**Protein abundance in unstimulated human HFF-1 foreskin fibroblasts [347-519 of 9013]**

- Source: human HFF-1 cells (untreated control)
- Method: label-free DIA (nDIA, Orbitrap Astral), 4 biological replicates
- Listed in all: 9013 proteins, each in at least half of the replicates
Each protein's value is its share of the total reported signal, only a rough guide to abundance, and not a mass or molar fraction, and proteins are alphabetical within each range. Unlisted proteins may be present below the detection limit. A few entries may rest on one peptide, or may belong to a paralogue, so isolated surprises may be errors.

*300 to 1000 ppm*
{"Gene": "ACAT1", "Accession": "P24752", "Protein name": "Acetyl-CoA acetyltransferase, mitochondrial"}
{"Gene": "ACLY", "Accession": "P53396", "Protein name": "ATP-citrate synthase"}
{"Gene": "ACTR2", "Accession": "P61160", "Protein name": "Actin-related protein 2"}
{"Gene": "AK1", "Accession": "P00568", "Protein name": "Adenylate kinase isoenzyme 1"}
{"Gene": "ALDH1A2", "Accession": "O94788", "Protein name": "Retinal dehydrogenase 2"}
{"Gene": "ANP32A", "Accession": "P39687", "Protein name": "Acidic leucine-rich nuclear phosphoprotein 32 family member A"}
{"Gene": "ANP32B", "Accession": "Q92688", "Protein name": "Acidic leucine-rich nuclear phosphoprotein 32 family member B"}
{"Gene": "ANXA11", "Accession": "P50995", "Protein name": "Annexin A11"}
{"Gene": "ANXA13", "Accession": "P27216", "Protein name": "Annexin A13"}
{"Gene": "AP2A1", "Accession": "O95782", "Protein name": "AP-2 complex subunit alpha-1"}
{"Gene": "APEX1", "Accession": "P27695", "Protein name": "DNA repair nuclease/redox regulator APEX1"}
{"Gene": "APMAP", "Accession": "Q9HDC9", "Protein name": "Adipocyte plasma membrane-associated protein"}
{"Gene": "ARPC2", "Accession": "O15144", "Protein name": "Actin-related protein 2/3 complex subunit 2"}
{"Gene": "ARPC3", "Accession": "O15145", "Protein name": "Actin-related protein 2/3 complex subunit 3"}
{"Gene": "ARPC5", "Accession": "O15511", "Protein name": "Actin-related protein 2/3 complex subunit 5"}
{"Gene": "ATIC", "Accession": "P31939", "Protein name": "Bifunctional purine biosynthesis protein ATIC"}
{"Gene": "ATP5F1C", "Accession": "P36542", "Protein name": "ATP synthase F(1) complex subunit gamma, mitochondrial"}
{"Gene": "ATP5PB", "Accession": "P24539", "Protein name": "ATP synthase peripheral stalk subunit b, mitochondrial"}
{"Gene": "ATP5PO", "Accession": "P48047", "Protein name": "ATP synthase peripheral stalk subunit OSCP, mitochondrial"}
{"Gene": "BAG2", "Accession": "O95816", "Protein name": "BAG family molecular chaperone regulator 2"}
{"Gene": "BLVRA", "Accession": "P53004", "Protein name": "Biliverdin reductase A"}
{"Gene": "BSG", "Accession": "P35613", "Protein name": "Basigin"}
{"Gene": "CACYBP", "Accession": "Q9HB71", "Protein name": "Calcyclin-binding protein"}
{"Gene": "CALR", "Accession": "P27797", "Protein name": "Calreticulin"}
{"Gene": "CAND1", "Accession": "Q86VP6", "Protein name": "Cullin-associated NEDD8-dissociated protein 1"}
{"Gene": "CAVIN3", "Accession": "Q969G5", "Protein name": "Caveolae-associated protein 3"}
{"Gene": "CBR3", "Accession": "O75828", "Protein name": "Carbonyl reductase [NADPH] 3"}
{"Gene": "CCDC18", "Accession": "Q5T9S5", "Protein name": "Coiled-coil domain-containing protein 18"}
{"Gene": "CCT4", "Accession": "P50991", "Protein name": "T-complex protein 1 subunit delta"}
{"Gene": "CD59", "Accession": "P13987", "Protein name": "CD59 glycoprotein"}
{"Gene": "CLTB", "Accession": "P09497", "Protein name": "Clathrin light chain B"}
{"Gene": "COPA", "Accession": "P53621", "Protein name": "Coatomer subunit alpha"}
{"Gene": "COPB2", "Accession": "P35606", "Protein name": "Coatomer subunit beta'"}
{"Gene": "CORO1C", "Accession": "Q9ULV4", "Protein name": "Coronin-1C"}
{"Gene": "COX5A", "Accession": "P20674", "Protein name": "Cytochrome c oxidase subunit 5A, mitochondrial"}
{"Gene": "COX7C", "Accession": "P15954", "Protein name": "Cytochrome c oxidase subunit 7C, mitochondrial"}
{"Gene": "CRMP1", "Accession": "Q14194", "Protein name": "Dihydropyrimidinase-related protein 1"}
{"Gene": "CS", "Accession": "O75390", "Protein name": "Citrate synthase, mitochondrial"}
{"Gene": "CTTN", "Accession": "Q14247", "Protein name": "Src substrate cortactin"}
{"Gene": "DBI", "Accession": "P07108", "Protein name": "Acyl-CoA-binding protein"}
{"Gene": "DBN1", "Accession": "Q16643", "Protein name": "Drebrin"}
{"Gene": "DDX39B", "Accession": "Q13838", "Protein name": "Spliceosome RNA helicase DDX39B"}
{"Gene": "DDX3Y", "Accession": "O15523", "Protein name": "ATP-dependent RNA helicase DDX3Y"}
{"Gene": "DDX5", "Accession": "P17844", "Protein name": "Probable ATP-dependent RNA helicase DDX5"}
{"Gene": "DLST", "Accession": "P36957", "Protein name": "Dihydrolipoyllysine-residue succinyltransferase component of 2-oxoglutarate dehydrogenase complex, mitochondrial"}
{"Gene": "DYNC1H1", "Accession": "Q14204", "Protein name": "Cytoplasmic dynein 1 heavy chain 1"}
{"Gene": "EDF1", "Accession": "O60869", "Protein name": "Endothelial differentiation-related factor 1"}
{"Gene": "EEF1B2", "Accession": "P24534", "Protein name": "Elongation factor 1-beta"}
{"Gene": "EIF3A", "Accession": "Q14152", "Protein name": "Eukaryotic translation initiation factor 3 subunit A"}
{"Gene": "EIF3G", "Accession": "O75821", "Protein name": "Eukaryotic translation initiation factor 3 subunit G"}
{"Gene": "EIF4B", "Accession": "P23588", "Protein name": "Eukaryotic translation initiation factor 4B"}
{"Gene": "ERH", "Accession": "P84090", "Protein name": "Enhancer of rudimentary homolog"}
{"Gene": "ERP29", "Accession": "P30040", "Protein name": "Endoplasmic reticulum resident protein 29"}
{"Gene": "ESD", "Accession": "P10768", "Protein name": "S-formylglutathione hydrolase"}
{"Gene": "ETF1", "Accession": "P62495", "Protein name": "Eukaryotic peptide chain release factor subunit 1"}
{"Gene": "EZR", "Accession": "P15311", "Protein name": "Ezrin"}
{"Gene": "FKBP10", "Accession": "Q96AY3", "Protein name": "Peptidyl-prolyl cis-trans isomerase FKBP10"}
{"Gene": "FLNB", "Accession": "O75369", "Protein name": "Filamin-B"}
{"Gene": "FUS", "Accession": "P35637", "Protein name": "RNA-binding protein FUS"}
{"Gene": "GLOD4", "Accession": "Q9HC38", "Protein name": "Glyoxalase domain-containing protein 4"}
{"Gene": "GLUD1", "Accession": "P00367", "Protein name": "Glutamate dehydrogenase 1, mitochondrial"}
{"Gene": "GNAI2", "Accession": "P04899", "Protein name": "Guanine nucleotide-binding protein G(i) subunit alpha-2"}
{"Gene": "GNB2", "Accession": "P62879", "Protein name": "Guanine nucleotide-binding protein G(I)/G(S)/G(T) subunit beta-2"}
{"Gene": "GNG12", "Accession": "Q9UBI6", "Protein name": "Guanine nucleotide-binding protein G(I)/G(S)/G(O) subunit gamma-12"}
{"Gene": "GOT2", "Accession": "P00505", "Protein name": "Aspartate aminotransferase, mitochondrial"}
{"Gene": "GSN", "Accession": "P06396", "Protein name": "Gelsolin"}
{"Gene": "H1-2", "Accession": "P16403", "Protein name": "Histone H1.2"}
{"Gene": "H3-7", "Accession": "Q5TEC6", "Protein name": "Histone H3-7"}
{"Gene": "HDGF", "Accession": "P51858", "Protein name": "Hepatoma-derived growth factor"}
{"Gene": "HM13", "Accession": "Q8TCT9", "Protein name": "Signal peptide peptidase"}
{"Gene": "HNRNPDL", "Accession": "O14979", "Protein name": "Heterogeneous nuclear ribonucleoprotein D-like"}
{"Gene": "HNRNPL", "Accession": "P14866", "Protein name": "Heterogeneous nuclear ribonucleoprotein L"}
{"Gene": "HSPA4", "Accession": "P34932", "Protein name": "Heat shock 70 kDa protein 4"}
{"Gene": "ID1", "Accession": "P41134", "Protein name": "DNA-binding protein inhibitor ID-1"}
{"Gene": "ILF3", "Accession": "Q12906", "Protein name": "Interleukin enhancer-binding factor 3"}
{"Gene": "KPNB1", "Accession": "Q14974", "Protein name": "Importin subunit beta-1"}
{"Gene": "LAMP2", "Accession": "P13473", "Protein name": "Lysosome-associated membrane glycoprotein 2"}
{"Gene": "LMNB2", "Accession": "Q03252", "Protein name": "Lamin-B2"}
{"Gene": "LRRC59", "Accession": "Q96AG4", "Protein name": "Leucine-rich repeat-containing protein 59"}
{"Gene": "MAT2A", "Accession": "P31153", "Protein name": "S-adenosylmethionine synthase isoform type-2"}
{"Gene": "MATR3", "Accession": "P43243", "Protein name": "Matrin-3"}
{"Gene": "MGST2", "Accession": "Q99735", "Protein name": "Microsomal glutathione S-transferase 2"}
{"Gene": "MTHFD1", "Accession": "P11586", "Protein name": "C-1-tetrahydrofolate synthase, cytoplasmic"}
{"Gene": "MVP", "Accession": "Q14764", "Protein name": "Major vault protein"}
{"Gene": "MYO1C", "Accession": "O00159", "Protein name": "Unconventional myosin-Ic"}
{"Gene": "NIBAN2", "Accession": "Q96TA1", "Protein name": "Protein Niban 2"}
{"Gene": "NONO", "Accession": "Q15233", "Protein name": "Non-POU domain-containing octamer-binding protein"}
{"Gene": "NPEPPS", "Accession": "P55786", "Protein name": "Puromycin-sensitive aminopeptidase"}
{"Gene": "NT5E", "Accession": "P21589", "Protein name": "5'-nucleotidase"}
{"Gene": "PA2G4", "Accession": "Q9UQ80", "Protein name": "Proliferation-associated protein 2G4"}
{"Gene": "PAFAH1B2", "Accession": "P68402", "Protein name": "Platelet-activating factor acetylhydrolase IB subunit alpha2"}
{"Gene": "PALLD", "Accession": "Q8WX93", "Protein name": "Palladin"}
{"Gene": "PDLIM1", "Accession": "O00151", "Protein name": "PDZ and LIM domain protein 1"}
{"Gene": "PEBP1", "Accession": "P30086", "Protein name": "Phosphatidylethanolamine-binding protein 1"}
{"Gene": "PGD", "Accession": "P52209", "Protein name": "6-phosphogluconate dehydrogenase, decarboxylating"}
{"Gene": "PGRMC1", "Accession": "O00264", "Protein name": "Membrane-associated progesterone receptor component 1"}
{"Gene": "PGRMC2", "Accession": "O15173", "Protein name": "Membrane-associated progesterone receptor component 2"}
{"Gene": "PLD3", "Accession": "Q8IV08", "Protein name": "5'-3' exonuclease PLD3"}
{"Gene": "PPP1CA", "Accession": "P62136", "Protein name": "Serine/threonine-protein phosphatase PP1-alpha catalytic subunit"}
{"Gene": "PPP2R1A", "Accession": "P30153", "Protein name": "Serine/threonine-protein phosphatase 2A 65 kDa regulatory subunit A alpha isoform"}
{"Gene": "PRDX4", "Accession": "Q13162", "Protein name": "Peroxiredoxin-4"}
{"Gene": "PRKDC", "Accession": "P78527", "Protein name": "DNA-dependent protein kinase catalytic subunit"}
{"Gene": "PSMA3", "Accession": "P25788", "Protein name": "Proteasome subunit alpha type-3"}
{"Gene": "PSMA4", "Accession": "P25789", "Protein name": "Proteasome subunit alpha type-4"}
{"Gene": "PSMA5", "Accession": "P28066", "Protein name": "Proteasome subunit alpha type-5"}
{"Gene": "PSMC3", "Accession": "P17980", "Protein name": "26S proteasome regulatory subunit 6A"}
{"Gene": "PSMD3", "Accession": "O43242", "Protein name": "26S proteasome non-ATPase regulatory subunit 3"}
{"Gene": "PSME1", "Accession": "Q06323", "Protein name": "Proteasome activator complex subunit 1"}
{"Gene": "PTBP1", "Accession": "P26599", "Protein name": "Polypyrimidine tract-binding protein 1"}
{"Gene": "PTGES3", "Accession": "Q15185", "Protein name": "Prostaglandin E synthase 3"}
{"Gene": "PTMA", "Accession": "P06454", "Protein name": "Prothymosin alpha"}
{"Gene": "RACK1", "Accession": "P63244", "Protein name": "Small ribosomal subunit protein RACK1"}
{"Gene": "RBMX", "Accession": "P38159", "Protein name": "RNA-binding motif protein, X chromosome"}
{"Gene": "RCN1", "Accession": "Q15293", "Protein name": "Reticulocalbin-1"}
{"Gene": "RPL18A", "Accession": "Q02543", "Protein name": "Large ribosomal subunit protein eL20"}
{"Gene": "RPL19", "Accession": "P84098", "Protein name": "Large ribosomal subunit protein eL19"}
{"Gene": "RPL23", "Accession": "P62829", "Protein name": "Large ribosomal subunit protein uL14"}
{"Gene": "RPL36", "Accession": "Q9Y3U8", "Protein name": "Large ribosomal subunit protein eL36"}
{"Gene": "RPL38", "Accession": "P63173", "Protein name": "Large ribosomal subunit protein eL38"}
{"Gene": "RPS15A", "Accession": "P62244", "Protein name": "Small ribosomal subunit protein uS8"}
{"Gene": "RPS17", "Accession": "P08708", "Protein name": "Small ribosomal subunit protein eS17"}
{"Gene": "RPS27L", "Accession": "Q71UM5", "Protein name": "Ribosomal protein eS27-like"}
{"Gene": "RRBP1", "Accession": "Q9P2E9", "Protein name": "Ribosome-binding protein 1"}
{"Gene": "RSU1", "Accession": "Q15404", "Protein name": "Ras suppressor protein 1"}
{"Gene": "RUVBL1", "Accession": "Q9Y265", "Protein name": "RuvB-like 1"}
{"Gene": "SAR1B", "Accession": "Q9Y6B6", "Protein name": "Small COPII coat GTPase SAR1B"}
{"Gene": "SEC61A1", "Accession": "P61619", "Protein name": "Protein transport protein Sec61 subunit alpha isoform 1"}
{"Gene": "SEPTIN7", "Accession": "Q16181", "Protein name": "Septin-7"}
{"Gene": "SEPTIN9", "Accession": "Q9UHD8", "Protein name": "Septin-9"}
{"Gene": "SERBP1", "Accession": "Q8NC51", "Protein name": "SERPINE1 mRNA-binding protein 1"}
{"Gene": "SLC25A6", "Accession": "P12236", "Protein name": "ADP/ATP translocase 3"}
{"Gene": "SLC7A5", "Accession": "Q01650", "Protein name": "Large neutral amino acids transporter small subunit 1"}
{"Gene": "SND1", "Accession": "Q7KZF4", "Protein name": "Staphylococcal nuclease domain-containing protein 1"}
{"Gene": "SRM", "Accession": "P19623", "Protein name": "Spermidine synthase"}
{"Gene": "SRSF1", "Accession": "Q07955", "Protein name": "Serine/arginine-rich splicing factor 1"}
{"Gene": "SRSF4", "Accession": "Q08170", "Protein name": "Serine/arginine-rich splicing factor 4"}
{"Gene": "SRSF7", "Accession": "Q16629", "Protein name": "Serine/arginine-rich splicing factor 7"}
{"Gene": "SSB", "Accession": "P05455", "Protein name": "Lupus La protein"}
{"Gene": "STIP1", "Accession": "P31948", "Protein name": "Stress-induced-phosphoprotein 1"}
{"Gene": "STT3A", "Accession": "P46977", "Protein name": "Dolichyl-diphosphooligosaccharide--protein glycosyltransferase subunit STT3A"}
{"Gene": "TAF15", "Accession": "Q92804", "Protein name": "TATA-binding protein-associated factor 2N"}
{"Gene": "TCP1", "Accession": "P17987", "Protein name": "T-complex protein 1 subunit alpha"}
{"Gene": "TGM2", "Accession": "P21980", "Protein name": "Protein-glutamine gamma-glutamyltransferase 2"}
{"Gene": "TMED10", "Accession": "P49755", "Protein name": "Transmembrane emp24 domain-containing protein 10"}
{"Gene": "TMEM109", "Accession": "Q9BVC6", "Protein name": "Voltage-gated monoatomic cation channel TMEM109"}
{"Gene": "TMEM43", "Accession": "Q9BTV4", "Protein name": "Transmembrane protein 43"}
{"Gene": "TMPO", "Accession": "P42166", "Protein name": "Lamina-associated polypeptide 2, isoform alpha"}
{"Gene": "TPD52L2", "Accession": "O43399", "Protein name": "Tumor protein D54"}
{"Gene": "TPT1", "Accession": "P13693", "Protein name": "Translationally-controlled tumor protein"}
{"Gene": "TSN", "Accession": "Q15631", "Protein name": "Translin"}
{"Gene": "TUBB3", "Accession": "Q13509", "Protein name": "Tubulin beta-3 chain"}
{"Gene": "TUFM", "Accession": "P49411", "Protein name": "Elongation factor Tu, mitochondrial"}
{"Gene": "TXNRD1", "Accession": "Q16881", "Protein name": "Thioredoxin reductase 1, cytoplasmic"}
{"Gene": "UBE2L3", "Accession": "P68036", "Protein name": "Ubiquitin-conjugating enzyme E2 L3"}
{"Gene": "UBE2V1", "Accession": "Q13404", "Protein name": "Ubiquitin-conjugating enzyme E2 variant 1"}
{"Gene": "UGDH", "Accession": "O60701", "Protein name": "UDP-glucose 6-dehydrogenase"}
{"Gene": "UGP2", "Accession": "Q16851", "Protein name": "UTP--glucose-1-phosphate uridylyltransferase"}
{"Gene": "VAPA", "Accession": "Q9P0L0", "Protein name": "Vesicle-associated membrane protein-associated protein A"}
{"Gene": "VDAC3", "Accession": "Q9Y277", "Protein name": "Non-selective voltage-gated ion channel VDAC3"}
{"Gene": "VPS26A", "Accession": "O75436", "Protein name": "Vacuolar protein sorting-associated protein 26A"}
{"Gene": "XRCC6", "Accession": "P12956", "Protein name": "X-ray repair cross-complementing protein 6"}
{"Gene": "YBX3", "Accession": "P16989", "Protein name": "Y-box-binding protein 3"}
{"Gene": "YWHAG", "Accession": "P61981", "Protein name": "14-3-3 protein gamma"}

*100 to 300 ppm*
{"Gene name": "DDX3X", "Accession": "O00571", "Name": "ATP-dependent RNA helicase DDX3X"}
{"Gene name": "EWSR1", "Accession": "Q01844", "Name": "RNA-binding protein EWS"}
{"Gene name": "GLRX3", "Accession": "O76003", "Name": "Glutaredoxin-3"}
{"Gene name": "KHDRBS1", "Accession": "Q07666", "Name": "KH domain-containing, RNA-binding, signal transduction-associated protein 1"}
{"Gene name": "NAP1L4", "Accession": "Q99733", "Name": "Nucleosome assembly protein 1-like 4"}
{"Gene name": "PLS3", "Accession": "P13797", "Name": "Plastin-3"}
{"Gene name": "RPS21", "Accession": "P63220", "Name": "Small ribosomal subunit protein eS21"}
{"Gene name": "SEC61B", "Accession": "P60468", "Name": "Protein transport protein Sec61 subunit beta"}
{"Gene name": "SHMT2", "Accession": "P34897", "Name": "Serine hydroxymethyltransferase, mitochondrial"}
{"Gene name": "SPTAN1", "Accession": "Q13813", "Name": "Spectrin alpha chain, non-erythrocytic 1"}